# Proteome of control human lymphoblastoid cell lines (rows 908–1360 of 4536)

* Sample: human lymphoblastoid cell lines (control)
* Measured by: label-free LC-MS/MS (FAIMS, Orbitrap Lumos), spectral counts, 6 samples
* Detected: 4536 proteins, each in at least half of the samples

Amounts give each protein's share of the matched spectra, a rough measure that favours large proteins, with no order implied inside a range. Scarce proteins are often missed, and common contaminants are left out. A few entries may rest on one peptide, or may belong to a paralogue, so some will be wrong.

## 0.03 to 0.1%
* Arf-GAP with coiled-coil, ANK repeat and PH domain-containing protein 1 (ACAP1)
* Alcohol dehydrogenase class-3 (ADH5)
* Adenylosuccinate synthetase isozyme 2 (ADSS2)
* A-kinase anchor protein 2 (AKAP2)
* Aldehyde dehydrogenase family 16 member A1 (ALDH16A1)
* 4-trimethylaminobutyraldehyde dehydrogenase (ALDH9A1)
* AP-3 complex subunit mu-1 (AP3M1)
* Amyloid beta A4 precursor protein-binding family B member 1-interacting protein (APBB1IP)
* Rho guanine nucleotide exchange factor 7 (ARHGEF7)
* ATP synthase peripheral stalk subunit OSCP, mitochondrial (ATP5PO)
* Transcription factor BTF3 (BTF3)
* Complement component 1 Q subcomponent-binding protein, mitochondrial (C1QBP)
* Caprin-1 (CAPRIN1)
* Calcium homeostasis endoplasmic reticulum protein (CHERP)
* UMP-CMP kinase (CMPK1)
* COP9 signalosome complex subunit 2 (COPS2)
* Casein kinase II subunit alpha' (CSNK2A2)
* Cleavage stimulation factor subunit 2 (CSTF2)
* Cleavage stimulation factor subunit 3 (CSTF3)
* CYFIP-related Rac1 interactor B (CYRIB)
* DnaJ homolog subfamily B member 11 (DNAJB11)
* Eukaryotic translation initiation factor 5 (EIF5)
* Polypeptide N-acetylgalactosaminyltransferase 2 (GALNT2)
* GEM-interacting protein (GMIP)
* Golgin subfamily B member 1 (GOLGB1)
* Glutathione synthetase (GSS)
* Lymphoid-specific helicase (HELLS)
* Hydroxysteroid dehydrogenase-like protein 2 (HSDL2)
* Cation-independent mannose-6-phosphate receptor (IGF2R)
* Pro-interleukin-16 (IL16)
* Kinesin-like protein KIF2A (KIF2A)
* Kynureninase (KYNU)
* Protein ERGIC-53 (LMAN1)
* Putative RNA-binding protein Luc7-like 2 (LUC7L2)
* Mucosa-associated lymphoid tissue lymphoma translocation protein 1 (MALT1)
* Protein MEMO1 (MEMO1)
* Small ribosomal subunit protein mS22 (MRPS22)
* Unconventional myosin-VI (MYO6)
* N-acetylneuraminate-9-phosphate synthase (NANS)
* N-myc-interactor (NMI)
* NSFL1 cofactor p47 (NSFL1C)
* Cytosolic 5'-nucleotidase 3A (NT5C3A)
* NudC domain-containing protein 1 (NUDCD1)
* Polyadenylate-binding protein 4 (PABPC4)
* Protein kinase C and casein kinase substrate in neurons protein 2 (PACSIN2)
* Pyruvate dehydrogenase E1 component subunit beta, mitochondrial (PDHB)
* Pyridoxal-dependent decarboxylase domain-containing protein 1 (PDXDC1)
* Proline-, glutamic acid- and leucine-rich protein 1 (PELP1)
* Mitochondrial-processing peptidase subunit alpha (PMPCA)
* Mitochondrial-processing peptidase subunit beta (PMPCB)
* Serine/threonine-protein phosphatase 4 regulatory subunit 3A (PPP4R3A)
* Peroxiredoxin-2 (PRDX2)
* Prolyl endopeptidase (PREP)
* cAMP-dependent protein kinase type I-alpha regulatory subunit (PRKAR1A)
* Prothymosin alpha (PTMA)
* Ras-related protein Rap-1b (RAP1B)
* RNA-binding protein 10 (RBM10)
* Replication factor C subunit 2 (RFC2)
* Replication factor C subunit 4 (RFC4)
* Chaperone Ric-8A (RIC8A)
* E3 ubiquitin-protein ligase BRE1A (RNF20)
* Large ribosomal subunit protein eL15 (RPL15)
* Regulation of nuclear pre-mRNA domain-containing protein 1B (RPRD1B)
* Small ribosomal subunit protein eS19 (RPS19)
* Vesicle-trafficking protein SEC22b (SEC22B)
* Septin-1 (SEPTIN1)
* Serpin H1 (SERPINH1)
* Paired amphipathic helix protein Sin3a (SIN3A)
* SWI/SNF-related matrix-associated actin-dependent regulator of chromatin subfamily D member 2 (SMARCD2)
* SWI/SNF-related matrix-associated actin-dependent regulator of chromatin subfamily E member 1 (SMARCE1)
* U1 small nuclear ribonucleoprotein 70 kDa (SNRNP70)
* U2 small nuclear ribonucleoprotein A' (SNRPA1)
* Sorting nexin-1 (SNX1)
* Serine/threonine-protein kinase 26 (STK26)
* Transmembrane protein 214 (TMEM214)
* Thioredoxin-related transmembrane protein 1 (TMX1)
* Torsin-1A-interacting protein 1 (TOR1AIP1)
* Tetratricopeptide repeat protein 37 (TTC37)
* Splicing factor U2AF 65 kDa subunit (U2AF2)

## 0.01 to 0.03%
* L-aminoadipate-semialdehyde dehydrogenase-phosphopantetheinyl transferase (AASDHPPT)
* ATP-binding cassette sub-family F member 3 (ABCF3)
* Cytosolic acyl coenzyme A thioester hydrolase (ACOT7)
* Acyl-coenzyme A thioesterase 9, mitochondrial (ACOT9)
* Actin-like protein 6A (ACTL6A)
* Alpha-actinin-1 (ACTN1)
* Acylglycerol kinase, mitochondrial (AGK)
* Protein ELYS (AHCTF1)
* Aminoacyl tRNA synthase complex-interacting multifunctional protein 2 (AIMP2)
* A-kinase anchor protein 13 (AKAP13)
* Aldo-keto reductase family 1 member B1 (AKR1B1)
* Aflatoxin B1 aldehyde reductase member 2 (AKR7A2)
* Aldehyde dehydrogenase X, mitochondrial (ALDH1B1)
* AMP deaminase 2 (AMPD2)
* Acidic leucine-rich nuclear phosphoprotein 32 family member B (ANP32B)
* Acidic leucine-rich nuclear phosphoprotein 32 family member E (ANP32E)
* AP-1 complex subunit mu-1 (AP1M1)
* Adipocyte plasma membrane-associated protein (APMAP)
* DNA dC->dU-editing enzyme APOBEC-3G (APOBEC3G)
* ADP-ribosylation factor GTPase-activating protein 2 (ARFGAP2)
* ADP-ribosylation factor-like protein 8B (ARL8B)
* Actin-related protein 2/3 complex subunit 4 (ARPC4)
* Probable bifunctional dTTP/UTP pyrophosphatase/methyltransferase protein (ASMTL)
* Atlastin-3 (ATL3)
* Sarcoplasmic/endoplasmic reticulum calcium ATPase 3 (ATP2A3)
* ATP synthase peripheral stalk subunit b, mitochondrial (ATP5PB)
* ATP synthase peripheral stalk subunit d, mitochondrial (ATP5PD)
* BAG family molecular chaperone regulator 2 (BAG2)
* Apoptosis regulator BAX (BAX)
* B-cell receptor-associated protein 31 (BCAP31)
* Branched-chain-amino-acid aminotransferase, mitochondrial (BCAT2)
* 2-oxoisovalerate dehydrogenase subunit alpha, mitochondrial (BCKDHA)
* Bleomycin hydrolase (BLMH)
* Biliverdin reductase A (BLVRA)
* Biorientation of chromosomes in cell division protein 1-like 1 (BOD1L1)
* 3'(2'),5'-bisphosphate nucleotidase 1 (BPNT1)
* Bromodomain-containing protein 4 (BRD4)
* TATA-binding protein-associated factor 172 (BTAF1)
* Bystin (BYSL)
* Calcium-binding protein 39 (CAB39)
* Calcium/calmodulin-dependent protein kinase type II subunit delta (CAMK2D)
* Macrophage-capping protein (CAPG)
* Calpain small subunit 1 (CAPNS1)
* Histone-arginine methyltransferase CARM1 (CARM1)
* Caspase-3 (CASP3)
* Chromobox protein homolog 3 (CBX3)
* Coiled-coil domain-containing protein 6 (CCDC6)
* CDK5 regulatory subunit-associated protein 3 (CDK5RAP3)
* CCAAT/enhancer-binding protein zeta (CEBPZ)
* Ceramide transfer protein (CERT1)
* Chromosome alignment-maintaining phosphoprotein 1 (CHAMP1)
* Charged multivesicular body protein 4b (CHMP4B)
* Anamorsin (CIAPIN1)
* Mitochondrial disaggregase (CLPB)
* 2',3'-cyclic-nucleotide 3'-phosphodiesterase (CNP)
* Coatomer subunit epsilon (COPE)
* Cytochrome c oxidase subunit 5A, mitochondrial (COX5A)
* Copine-1 (CPNE1)
* Cleavage and polyadenylation specificity factor subunit 7 (CPSF7)
* Crk-like protein (CRKL)
* Cytokine receptor-like factor 3 (CRLF3)
* Beta-catenin-like protein 1 (CTNNBL1)
* Dipeptidyl peptidase 1 (CTSC)
* NADH-cytochrome b5 reductase 3 (CYB5R3)
* DAZ-associated protein 1 (DAZAP1)
* ATP-dependent RNA helicase DDX18 (DDX18)
* Probable ATP-dependent RNA helicase DDX27 (DDX27)
* ATP-dependent RNA helicase DDX39A (DDX39A)
* Probable ATP-dependent RNA helicase DDX47 (DDX47)
* ATP-dependent RNA helicase DDX50 (DDX50)
* ATP-dependent RNA helicase DDX54 (DDX54)
* Antiviral innate immune response receptor RIG-I (DDX58)
* Differentially expressed in FDCP 6 homolog (DEF6)
* Protein DEK (DEK)
* Density-regulated protein (DENR)
* DNA fragmentation factor subunit alpha (DFFA)
* Disco-interacting protein 2 homolog B (DIP2B)
* Dihydrolipoyllysine-residue succinyltransferase component of 2-oxoglutarate dehydrogenase complex, mitochondrial (DLST)
* DnaJ homolog subfamily A member 2 (DNAJA2)
* DnaJ homolog subfamily B member 1 (DNAJB1)
* DnaJ homolog subfamily C member 3 (DNAJC3)
* DnaJ homolog subfamily C member 9 (DNAJC9)
* Aspartyl aminopeptidase (DNPEP)
* Developmentally-regulated GTP-binding protein 2 (DRG2)
* Cytoplasmic dynein 1 intermediate chain 2 (DYNC1I2)
* Cytoplasmic dynein 1 light intermediate chain 1 (DYNC1LI1)
* Delta(3,5)-Delta(2,4)-dienoyl-CoA isomerase, mitochondrial (ECH1)
* Ethylmalonyl-CoA decarboxylase (ECHDC1)
* EF-hand domain-containing protein D2 (EFHD2)
* Eukaryotic translation initiation factor 3 subunit M (EIF3M)
* Eukaryotic initiation factor 4A-II (EIF4A2)
* Eukaryotic translation initiation factor 4H (EIF4H)
* Zinc phosphodiesterase ELAC protein 2 (ELAC2)
* ELAV-like protein 1 (ELAVL1)
* Emerin (EMD)
* Epidermal growth factor receptor substrate 15-like 1 (EPS15L1)
* Endoplasmic reticulum aminopeptidase 2 (ERAP2)
* Endoplasmic reticulum-Golgi intermediate compartment protein 1 (ERGIC1)
* S-formylglutathione hydrolase (ESD)
* RNA-binding protein EWS (EWSR1)
* Fatty acid-binding protein 5 (FABP5)
* Fumarylacetoacetase (FAH)
* Protein FAM98A (FAM98A)
* Fanconi anemia group I protein (FANCI)
* Low affinity immunoglobulin epsilon Fc receptor (FCER2)
* Peptidyl-prolyl cis-trans isomerase FKBP1A (FKBP1A)
* Peptidyl-prolyl cis-trans isomerase FKBP3 (FKBP3)
* Peptidyl-prolyl cis-trans isomerase FKBP5 (FKBP5)
* Formin-like protein 1 (FMNL1)
* RNA-binding protein FXR1 (FXR1)
* Ras GTPase-activating protein-binding protein 2 (G3BP2)
* Cyclin-G-associated kinase (GAK)
* Glutaryl-CoA dehydrogenase, mitochondrial (GCDH)
* Rab GDP dissociation inhibitor alpha (GDI1)
* GRB10-interacting GYF protein 2 (GIGYF2)
* Glycine dehydrogenase (decarboxylating), mitochondrial (GLDC)
* Golgi apparatus protein 1 (GLG1)
* Guanine nucleotide-binding protein G(s) subunit alpha isoforms XLas (GNAS)
* Guanine nucleotide-binding protein-like 3 (GNL3)
* Gephyrin (GPHN)
* G-patch domain and KOW motifs-containing protein (GPKOW)
* Glutathione peroxidase 1 (GPX1)
* Gasdermin-E (GSDME)
* Glutathione reductase, mitochondrial (GSR)
* General transcription factor IIF subunit 2 (GTF2F2)
* GTP-binding protein 1 (GTPBP1)
* Histone H1.5 (H1-5)
* HBS1-like protein (HBS1L)
* Beta-hexosaminidase subunit alpha (HEXA)
* Hepatocyte growth factor-regulated tyrosine kinase substrate (HGS)
* HLA class II histocompatibility antigen, DQ beta 1 chain (HLA-DQB1)
* HLA class II histocompatibility antigen, DRB1 beta chain (HLA-DRB1)
* Hydroxymethylglutaryl-CoA synthase, cytoplasmic (HMGCS1)
* High mobility group nucleosome-binding domain-containing protein 5 (HMGN5)
* Heme oxygenase 2 (HMOX2)
* Heterogeneous nuclear ribonucleoprotein A0 (HNRNPA0)
* Very-long-chain 3-oxoacyl-CoA reductase (HSD17B12)
* Heat shock 70 kDa protein 14 (HSPA14)
* Heat shock protein beta-1 (HSPB1)
* 17S U2 SnRNP complex component HTATSF1 (HTATSF1)
* Huntingtin-interacting protein K (HYPK)
* Isoleucine--tRNA ligase, mitochondrial (IARS2)
* Isocitrate dehydrogenase [NAD] subunit beta, mitochondrial (IDH3B)
* Isocitrate dehydrogenase [NAD] subunit gamma, mitochondrial (IDH3G)
* Interferon-induced 35 kDa protein (IFI35)
* Insulin-like growth factor 2 mRNA-binding protein 3 (IGF2BP3)
* Scaffold protein ILK (ILK)
* Inositol monophosphatase 1 (IMPA1)
* Interferon regulatory factor 5 (IRF5)
* IST1 homolog (IST1)
* Inositol 1,4,5-trisphosphate-gated calcium channel ITPR2 (ITPR2)
* Intersectin-2 (ITSN2)
* Isovaleryl-CoA dehydrogenase, mitochondrial (IVD)
* Voltage-gated potassium channel subunit beta-2 (KCNAB2)
* KH domain-containing, RNA-binding, signal transduction-associated protein 1 (KHDRBS1)
* Kinesin light chain 1 (KLC1)
* Importin subunit alpha-4 (KPNA3)
* Importin subunit alpha-3 (KPNA4)
* Importin subunit alpha-7 (KPNA6)
* Serine beta-lactamase-like protein LACTB, mitochondrial (LACTB)
* La-related protein 4 (LARP4)
* Leucine--tRNA ligase, mitochondrial (LARS2)
* Galectin-9 (LGALS9)
* Vesicular integral-membrane protein VIP36 (LMAN2)
* LIM domain only protein 7 (LMO7)
* Leucine-rich repeat-containing protein 47 (LRRC47)
* Leucine-rich repeat-containing protein 59 (LRRC59)
* Luc7-like protein 3 (LUC7L3)
* Cell growth-regulating nucleolar protein (LYAR)
* Acyl-protein thioesterase 1 (LYPLA1)
* Acyl-protein thioesterase 2 (LYPLA2)
* Lysosomal alpha-mannosidase (MAN2B1)
* Dual specificity mitogen-activated protein kinase kinase 1 (MAP2K1)
* Mitogen-activated protein kinase kinase kinase kinase 1 (MAP4K1)
* Methionine adenosyltransferase 2 subunit beta (MAT2B)
* Methionine aminopeptidase 2 (METAP2)
* [F-actin]-monooxygenase MICAL1 (MICAL1)
* Malectin (MLEC)
* Helicase MOV-10 (MOV10)
* Small ribosomal subunit protein mS27 (MRPS27)
* Small ribosomal subunit protein mS31 (MRPS31)
* Mitochondrial carrier homolog 2 (MTCH2)
* Bifunctional methylenetetrahydrofolate dehydrogenase/cyclohydrolase, mitochondrial (MTHFD2)
* Diphosphomevalonate decarboxylase (MVD)
* Interferon-induced GTP-binding protein Mx2 (MX2)
* Myosin light polypeptide 6 (MYL6)
* NEDD8-activating enzyme E1 regulatory subunit (NAE1)
* Nibrin (NBN)
* Nck-associated protein 1-like (NCKAP1L)
* BOS complex subunit NCLN (NCLN)
* Nuclear distribution protein nudE homolog 1 (NDE1)
* NADH dehydrogenase [ubiquinone] 1 alpha subcomplex subunit 10, mitochondrial (NDUFA10)
* NADH dehydrogenase [ubiquinone] iron-sulfur protein 3, mitochondrial (NDUFS3)
* Ubiquitin-like protein NEDD8 (NEDD8)
* Nuclear factor NF-kappa-B p105 subunit (NFKB1)
* Na(+)/H(+) exchange regulatory cofactor NHE-RF1 (NHERF1)
* Protein Niban 1 (NIBAN1)
* Protein NipSnap homolog 1 (NIPSNAP1)
* NACHT, LRR and PYD domains-containing protein 2 (NLRP2)
* Nucleolar complex protein 2 homolog (NOC2L)
* Nucleolar and coiled-body phosphoprotein 1 (NOLC1)
* Cytosolic purine 5'-nucleotidase (NT5C2)
* Nucleobindin-2 (NUCB2)
* ADP-sugar pyrophosphatase (NUDT5)
* FMR1-interacting protein NUFIP2 (NUFIP2)
* Nuclear pore complex protein Nup160 (NUP160)
* Nucleoporin p54 (NUP54)
* Nuclear pore glycoprotein p62 (NUP62)
* Nuclear pore complex protein Nup88 (NUP88)
* Nuclear RNA export factor 1 (NXF1)
* Opioid growth factor receptor (OGFR)
* Ubiquitin thioesterase OTUB1 (OTUB1)
* Serine/threonine-protein kinase OSR1 (OXSR1)
* Polyadenylate-binding protein 2 (PABPN1)
* Phosphofurin acidic cluster sorting protein 1 (PACS1)
* Platelet-activating factor acetylhydrolase IB subunit beta (PAFAH1B1)
* Poly(rC)-binding protein 2 (PCBP2)
* Phosducin-like protein 3 (PDCL3)
* 2',5'-phosphodiesterase 12 (PDE12)
* Xaa-Pro dipeptidase (PEPD)
* Pescadillo homolog (PES1)
* Prefoldin subunit 5 (PFDN5)
* Phosphatidylinositol 3-kinase regulatory subunit alpha (PIK3R1)
* Serine/threonine-protein kinase N1 (PKN1)
* Pyridoxal phosphate homeostasis protein (PLPBP)
* Pleiotropic regulator 1 (PLRG1)
* DNA-directed RNA polymerases I and III subunit RPAC1 (POLR1C)
* DNA-directed RNA polymerase II subunit RPB1 (POLR2A)
* Protein phosphatase 1A (PPM1A)
* Phostensin (PPP1R18)
* Nuclear inhibitor of protein phosphatase 1 (PPP1R8)
* Serine/threonine-protein phosphatase 2A catalytic subunit alpha isoform (PPP2CA/PPP2CB)
* Serine/threonine-protein phosphatase 4 regulatory subunit 2 (PPP4R2)
* Serine/threonine-protein phosphatase 5 (PPP5C)
* Thioredoxin-dependent peroxide reductase, mitochondrial (PRDX3)
* Peroxiredoxin-4 (PRDX4)
* Peroxiredoxin-5, mitochondrial (PRDX5)
* cAMP-dependent protein kinase type II-alpha regulatory subunit (PRKAR2A)
* Protein kinase C beta type (PRKCB)
* Protein arginine N-methyltransferase 5 (PRMT5)
* U4/U6 small nuclear ribonucleoprotein Prp31 (PRPF31)
* U4/U6 small nuclear ribonucleoprotein Prp4 (PRPF4)
* Pre-mRNA-processing factor 40 homolog A (PRPF40A)
* Protein PRRC2A (PRRC2A)
* Proteasome subunit alpha type-2 (PSMA2)
* Proteasome subunit alpha type-5 (PSMA5)
* Proteasome subunit alpha type-6 (PSMA6)
* Proteasome subunit beta type-1 (PSMB1)
* Proteasome subunit beta type-10 (PSMB10)
* Proteasome subunit beta type-2 (PSMB2)
* Proteasome subunit beta type-3 (PSMB3)
* Proteasome subunit beta type-4 (PSMB4)
* Proteasome subunit beta type-8 (PSMB8)
* Proteasome subunit beta type-9 (PSMB9)
* 26S proteasome non-ATPase regulatory subunit 4 (PSMD4)
* 26S proteasome non-ATPase regulatory subunit 5 (PSMD5)
* Paraspeckle component 1 (PSPC1)
* Prostaglandin E synthase 2 (PTGES2)
* tRNA pseudouridine synthase A (PUS1)
* Ras-related protein Rab-14 (RAB14)
* Ras-related protein Rab-1B (RAB1B)
* Ras-related protein Rab-5B (RAB5B)
* Ras-related protein Rab-5C (RAB5C)
* Ras-related protein Rab-8A (RAB8A)
* Rab GTPase-binding effector protein 1 (RABEP1)
* Geranylgeranyl transferase type-2 subunit alpha (RABGGTA)
* Ras-related C3 botulinum toxin substrate 1 (RAC1)
* Double-strand-break repair protein rad21 homolog (RAD21)
* RNA-binding protein Raly (RALY)
* Ran-binding protein 3 (RANBP3)
* Rap1 GTPase-GDP dissociation stimulator 1 (RAP1GDS1)
* Ribonucleoprotein PTB-binding 1 (RAVER1)
* Histone-binding protein RBBP7 (RBBP7)
* RNA-binding protein 12 (RBM12)
* RNA-binding motif protein, X chromosome (RBMX)
* CapZ-interacting protein (RCSD1)
* Radixin (RDX)
* Regulator of G-protein signaling 10 (RGS10)
* Transforming protein RhoA (RHOA)
* Rho-related GTP-binding protein RhoG (RHOG)
* Large ribosomal subunit protein uL11 (RPL12)
* Large ribosomal subunit protein uL13 (RPL13A)
* Large ribosomal subunit protein eL18 (RPL18)
* Large ribosomal subunit protein uL14 (RPL23)
* Large ribosomal subunit protein uL24 (RPL26)
* Large ribosomal subunit protein eL28 (RPL28)
* Large ribosomal subunit protein eL43 (RPL37A)
* Small ribosomal subunit protein eS12 (RPS12)
* Small ribosomal subunit protein uS11 (RPS14)
* Small ribosomal subunit protein uS19 (RPS15)
* Small ribosomal subunit protein uS13 (RPS18)
* Ribosomal protein S6 kinase alpha-3 (RPS6KA3)
* RNA transcription, translation and transport factor protein (RTRAF)
* RUN and FYVE domain-containing protein 1 (RUFY1)
* Small COPII coat GTPase SAR1A (SAR1A)
* Ribosome maturation protein SBDS (SBDS)
* Sterol carrier protein 2 (SCP2)
* Secernin-1 (SCRN1)
* Nucleoporin SEH1 (SEH1L)
* Semaphorin-7A (SEMA7A)
* Septin-11 (SEPTIN11)
* Leukocyte elastase inhibitor (SERPINB1)
* Splicing factor 3A subunit 2 (SF3A2)
* Adapter SH3BGRL (SH3BGRL)
* Endophilin-B1 (SH3GLB1)
* Mitochondrial 2-oxoglutarate/malate carrier protein (SLC25A11)
* Calcium-binding mitochondrial carrier protein Aralar2 (SLC25A13)
* Phosphate carrier protein, mitochondrial (SLC25A3)
* SAFB-like transcription modulator (SLTM)
* WD40 repeat-containing protein SMU1 (SMU1)
* Synaptosomal-associated protein 23 (SNAP23)
* Sorbitol dehydrogenase (SORD)
* Signal recognition particle 14 kDa protein (SRP14)
* SRSF protein kinase 1 (SRPK1)
* Signal recognition particle receptor subunit beta (SRPRB)
* Serine/arginine repetitive matrix protein 1 (SRRM1)
* Serine/arginine-rich splicing factor 5 (SRSF5)
* Cohesin subunit SA-2 (STAG2)
* Signal transducer and activator of transcription 2 (STAT2)
* Signal transducer and activator of transcription 6 (STAT6)
* Dolichyl-diphosphooligosaccharide--protein glycosyltransferase subunit STT3A (STT3A)
* Succinate--CoA ligase [ADP-forming] subunit beta, mitochondrial (SUCLA2)
* Synapse-associated protein 1 (SYAP1)
* TATA-binding protein-associated factor 2N (TAF15)
* Antigen peptide transporter 1 (TAP1)
* TAR DNA-binding protein 43 (TARDBP)
* Tubulin-specific chaperone D (TBCD)
* Tubulin-specific chaperone E (TBCE)
* Transducin beta-like protein 2 (TBL2)
* FAST kinase domain-containing protein 4 (TBRG4)
* Telomeric repeat-binding factor 2-interacting protein 1 (TERF2IP)
* Transcription factor A, mitochondrial (TFAM)
* Cytotoxic granule associated RNA binding protein TIA1 (TIA1)
* TRAF2 and NCK-interacting protein kinase (TNIK)
* Mitochondrial import receptor subunit TOM34 (TOMM34)
* Mitochondrial import receptor subunit TOM40 homolog (TOMM40)
* Tumor protein D52 (TPD52)
* Translationally-controlled tumor protein (TPT1)
* TNF receptor-associated factor 1 (TRAF1)
* E3 ubiquitin-protein ligase TRIM21 (TRIM21)
* Tetratricopeptide repeat protein 1 (TTC1)
* Tubulin beta-6 chain (TUBB6)
* Twinfilin-2 (TWF2)
* Thioredoxin-like protein 1 (TXNL1)
* NEDD8-activating enzyme E1 catalytic subunit (UBA3)
* Ubiquitin-associated protein 2 (UBAP2)
* SUMO-conjugating enzyme UBC9 (UBE2I)
* Ubiquitin-conjugating enzyme E2 K (UBE2K)
* Ubiquitin-conjugating enzyme E2 N (UBE2N)
* Ubiquitin-protein ligase E3A (UBE3A)
* Ubiquitin-like domain-containing CTD phosphatase 1 (UBLCP1)
* Ubiquilin-1 (UBQLN1)
* UBX domain-containing protein 1 (UBXN1)
* Regulator of nonsense transcripts 2 (UPF2)
* Ubiquitin carboxyl-terminal hydrolase 10 (USP10)
* Ubiquitin carboxyl-terminal hydrolase 47 (USP47)
* Vesicle-associated membrane protein-associated protein A (VAPA)
* Guanine nucleotide exchange factor VAV2 (VAV2)
* Prefoldin subunit 3 (VBP1)
* Non-selective voltage-gated ion channel VDAC3 (VDAC3)
* Vacuolar protein sorting-associated protein 4B (VPS4B)
* Serine/threonine-protein kinase VRK1 (VRK1)
* Actin-binding protein WASF2 (WASF2)
* pre-mRNA 3' end processing protein WDR33 (WDR33)
* WD repeat-containing protein 91 (WDR91)
* Xaa-Pro aminopeptidase 1 (XPNPEP1)
* Exportin-T (XPOT)
* DNA repair protein XRCC1 (XRCC1)
* 14-3-3 protein theta (YWHAQ)
* Zinc finger CCCH domain-containing protein 15 (ZC3H15)
* Zinc finger CCCH domain-containing protein 4 (ZC3H4)
* DBIRD complex subunit ZNF326 (ZNF326)
* Zinc finger protein 638 (ZNF638)
* Centromere/kinetochore protein zw10 homolog (ZW10)